# Sus scrofa TSPAN1 Tetraspanin

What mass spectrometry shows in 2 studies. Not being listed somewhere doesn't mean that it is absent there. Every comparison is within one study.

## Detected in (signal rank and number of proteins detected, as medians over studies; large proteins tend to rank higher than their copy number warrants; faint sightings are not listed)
* stomach fundus; #7 of 2400 (1 study)
* proximal colon; #21 of 3500 (1 study)
* stomach pylorus; #20 of 3000 (1 study)
* distal colon; #28 of 3200 (1 study)
* cecum; #110 of 3500 (1 study)
* ileum; #260 of 3300 (1 study)
* pancreatic ductal organoids; #5200 of 8300 (1 study)

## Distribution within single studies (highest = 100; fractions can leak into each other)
* distal colon 100, proximal colon 86, jejunum 38

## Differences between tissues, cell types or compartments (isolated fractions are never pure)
* gastrointestinal mucus of adult pig | jejunum vs proximal colon | 2.3x lower (n=3)